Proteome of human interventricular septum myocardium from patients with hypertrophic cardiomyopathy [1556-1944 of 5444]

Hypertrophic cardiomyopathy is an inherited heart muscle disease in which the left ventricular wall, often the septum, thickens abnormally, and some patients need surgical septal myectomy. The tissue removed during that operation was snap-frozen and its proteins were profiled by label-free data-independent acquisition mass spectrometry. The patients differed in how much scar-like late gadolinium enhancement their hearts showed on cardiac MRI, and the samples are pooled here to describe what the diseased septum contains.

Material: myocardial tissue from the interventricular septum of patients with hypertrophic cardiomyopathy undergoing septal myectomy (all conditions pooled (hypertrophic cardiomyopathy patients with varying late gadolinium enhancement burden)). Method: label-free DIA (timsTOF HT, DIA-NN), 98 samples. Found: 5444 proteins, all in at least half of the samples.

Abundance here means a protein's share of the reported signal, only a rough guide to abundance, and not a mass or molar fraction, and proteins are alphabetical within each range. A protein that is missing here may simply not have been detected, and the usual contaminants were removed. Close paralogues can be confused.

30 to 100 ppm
A0A7S5EYH4 (IGH c3854_heavy_IGHV5-51_IGHD3-10_IGHJ3); AARS2; ABCB8; ABCF1; ABHD16A; ACAD10; ACIN1; ACOT11; ACSF2; ADCY5; AFDN; AFM; AHSA1; AIMP1; AKR1C3; ALDH1B1; AMPD2; AP1B1; AP1M1; AP2B1; AP2M1; APEX1; APIP; APOC3; APOE; APOL2; APRT; ARHGAP17; ARHGEF7.
ARL3; ARMC1; ARMCX2; ARPC1A; ARPC5; ATP6V1A; BAG2; BPHL; BPNT1; C11orf54; C6orf136; C8orf82; CAPZA1; CAT; CCDC51; CCS; CES1; CISD2; CLIC5; CLTA; CLYBL; COBL; COL5A2; COPA; COPS2; COPS5; COPS6; COPS8; COPZ2.
CORO1C; CRADD; CRELD1; CRKL; CSDE1; CTNND1; CUL1; CYP26B1; D2HGDH; DCTN6; DHODH; DHRS7; DKFZp686L11144; DNAJA4; DNAJB5; DNM2; DNMT1; DPP7; DUT; ECHDC1; EFEMP1; EFHD1; EIF3E; EIF3F; EIF3G; EIF3H; EIF3J; EIF3K; EIF3L.
EIF4B; EIF4G1; EIF4G2; EIF4H; EIF5; EMC7; EML1; ENAH; ENDOG; EPRS1; ESYT1; ESYT2; EWSR1; EXOC5; FAM120A; FAM136A; FAM98A; FAM98B; FARSA; FARSB; FBLN1; FBLN2; FDPS; FHIT; FKBP8; FUBP1; FUBP3; FUS; GAA.
GABARAPL2; GM2A; GNG11; GNG7; GOLGA3; GOLIM4; GPAT3; GPS1; GPT; GRB2; GRSF1; GSS; GSTT1; GSTZ1; GUF1; H1-10; HCCS; HDGF; HDHD2; HEL-109; HIKESHI; HMOX2; HNRNPH3; HNRNPR; HRAS; HSDL1; HSPH1; HTRA2; HYOU1.
IER3IP1; IGF2R; IGFBP7; IgH; IGHG4; IGHV3-21; IGKV1-5; ILF2; INPP5A; INSR; IST1; ITGB5; ITIH4; KANK2; KLC1; KPNA1; KTN1; LAMTOR3; LDAF1; LIMCH1; LIMS2; LOC128706665; LRG1; LRRC20; LSM8; LSS; LTBP1; LTBP4; LYPLA2.
LYRM4; LYZ; M6PR; MACROH2A2; MAIP1; MAP1B; MAP2K1; MAPK3; MAPKAPK2; MAPT; MAT2B; MAVS; MCTS1; MDP1; ME3; MESD; MGAT2; MGST2; MIX23; MLF2; MMAB; MOB4; MOCS1; MPHOSPH9; MRPL14; MRPL19; MRPL23; MRPL37; MRPL4.
MRPL47; MRPL50; MRPL9; MRPS18A; MRPS31; MRPS33; MSRA; MSRB2; MSRB3; MTAP; MTFP1; MVP; MYH2; MYLK; MYO18A; MYZAP; NAMPT; NAP1L1; NAPG; NAPRT; NARS2; NDRG1; NDUFAF1; NDUFAF6; NDUFAF7; NEB; NENF; NME3; NOMO1.
NPC2; NPLOC4; NSF; NT5E; NUDT19; NUDT4; NUP93; OAS3; OSTF1; OXA1L; PABPN1; PAICS; PAM16; PBXIP1; PCYT2; PDCD10; PDXP; PEX12; PFN2; PHKA1; PHKB; PI4KA; PIN1; PKIG; PLAA; PLAT; PLEKHA5; PLPBP; PLXNB1.
PNKD; POLR2B; POPDC2; PPM1A; PPP1R12A; PPP1R14C; PPP1R7; PRKAA2; PRKAG2; PRKAR2B; PROB1; PRPF19; PSMD10; PSMD12; PSMD14; PSMF1; PTCD3; PTPA; PTPRM; PURB; PXDN; QARS1; RAB12; RAB5C; RAB9A; RABGGTA; RALA; RAP1BL/RAP1B; RBP4.
RCSD1; RELCH; RER1; RHOT1; RPA2; RPL35; RPL9; RPS29; S100A8; SAR1A; SARS1; SARS2; SCRIB; SEC23A; SEPTIN9; SERPINB6; SERPING1; SF3B2; SFXN3; SFXN4; SGCE; SH3BGRL; SIRT3; SLC25A1; SLC25A10; SLC39A14; SLC4A1; SMIM20; SNCA.
SNRPD3; SNRPGP15/SNRPG; SNRPN; SNX12; SNX5; SPG7; SPON1; SRP9; SRSF1; SRSF3; SRSF7; SSR1; SSR4; STAT1; STING1; STK24; STK38L; STMN1; STT3A; STT3B; STXBP3; SUN2; SURF1; SURF4; TARS1; TBC1D4; TBCB; THBS1; THEM6.
TIMM10; TIMMDC1; TJP1; TMEM120A; TMEM256; TMPO; TOLLIP; TPP2; TPR; TRA2B; TRDN; TRIM55; TRIOBP; TRIP10; TSFM; TXNDC12; U2AF2; UBA3; UBE2D1; UBE2H; UBL5; UFC1; UFM1; UGGT1; UNG; USP13; USP5; VAMP2; VASP.
VBP1; VPS13C; VPS26A; VTA1; VWA1; VWA8; WASHC4; WASHC5; XPNPEP1; XPO1; YARS1; YKT6.